## PA5376 (Probable ATP-binding component of ABC transporter) in Pseudomonas aeruginosa

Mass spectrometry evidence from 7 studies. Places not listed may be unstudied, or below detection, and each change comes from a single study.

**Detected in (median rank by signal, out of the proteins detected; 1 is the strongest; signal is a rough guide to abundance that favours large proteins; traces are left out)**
cultured cells (Pseudomonas aeruginosa with Pseudomonas phage WCHPA-P1) — no. 1200 of 3400 (1 study)
cultured cells — no. 1500 of 3800 (5 studies, 1400 to 1800)
cultured cells (Pseudomonas aeruginosa with Pseudomonas phage phiKZ) — no. 1700 of 3300 (1 study)

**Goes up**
carbenicillin (4 h) vs untreated 4 h control, in Pseudomonas aeruginosa clinical isolate LESB58 grown in cation-adjusted Mueller-Hinton broth: 5.3x (n=4)

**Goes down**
hydrogen peroxide (2 h) vs untreated 2 h control, in Pseudomonas aeruginosa clinical isolate LESB58 grown in cation-adjusted Mueller-Hinton broth: 4.5x (n=4)